== Rhodotorula toruloides RHTO_01444 (RNA-binding protein) ==

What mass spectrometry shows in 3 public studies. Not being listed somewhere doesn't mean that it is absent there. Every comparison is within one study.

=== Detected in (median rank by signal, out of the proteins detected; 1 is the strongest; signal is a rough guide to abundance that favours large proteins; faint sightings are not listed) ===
  cultured cells  rank 1700 of 2800 (3 studies, 1200 to 1900)

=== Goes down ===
  120 h stationary phase vs 48 h exponential phase — Rhodotorula toruloides cells grown on xylose in batch bioreactors — 1.7× (n=3)
  168 h late stationary phase vs 48 h exponential phase — Rhodotorula toruloides cells grown on xylose in batch bioreactors — 1.5× (n=3)